Title: Arabidopsis thaliana At1g12064 Transmembrane protein

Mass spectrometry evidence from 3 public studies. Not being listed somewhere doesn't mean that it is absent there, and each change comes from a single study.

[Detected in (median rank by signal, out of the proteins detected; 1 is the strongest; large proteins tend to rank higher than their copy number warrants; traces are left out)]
* seed — rank 900 of 7800 (1 study)
* dry seed — rank 990 of 2800 (1 study)

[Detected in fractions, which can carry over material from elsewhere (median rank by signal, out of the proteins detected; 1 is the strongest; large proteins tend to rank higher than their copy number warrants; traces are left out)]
* seed, polysomes — rank 450 of 6400 (1 study)
* seed, monosomes — rank 1300 of 6300 (1 study)

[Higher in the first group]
* seeds of Arabidopsis thaliana accession Col-0 | imbibed (48 h) vs freshly harvested seeds, polysomal fraction | 4.2x (n=3)
* seeds of Arabidopsis thaliana accession Cvi-0 vs seeds of Arabidopsis thaliana accession Col-0 | Cvi-0 vs Col-0, imbibed seeds, monosomal fraction | 3.6x (n=3)